**Mytilus galloprovincialis DnaJ homolog subfamily A member 1 (MGAL_10B072769) [A0A8B6BTV6]**

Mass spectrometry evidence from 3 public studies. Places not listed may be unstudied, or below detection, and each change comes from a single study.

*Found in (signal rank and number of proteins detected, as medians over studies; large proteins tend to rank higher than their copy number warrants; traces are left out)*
• gill: no. 650 of 3600 (1 study)
• oocytes: no. 780 of 2700 (1 study)
• hemocytes: no. 730 of 1100 (1 study)